**H2AFY2 – Core histone macro-H2A, Gallus gallus [E1BR08]**

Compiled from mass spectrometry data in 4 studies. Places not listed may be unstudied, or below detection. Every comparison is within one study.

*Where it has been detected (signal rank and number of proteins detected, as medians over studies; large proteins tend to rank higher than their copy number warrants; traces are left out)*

* chondrogenic micromass culture	#230 of 5900 (1 study)
* brain	#320 of 6300 (1 study)
* midbrain	#3900 of 5800 (1 study)

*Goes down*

* chondrogenic micromass cultures from chicken embryonic limb bud chondroprogenitor cells; day 15 vs day 1 of chondrogenic culture: 3.4-fold (n=3)
* chondrogenic micromass cultures from chicken embryonic limb bud chondroprogenitor cells; day 6 vs day 1 of chondrogenic culture: 2.4-fold (n=3)

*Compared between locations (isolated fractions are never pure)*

* Gallus gallus embryo cells; migrasomes (trypsin) vs cell body: 1.4-fold lower (n=2)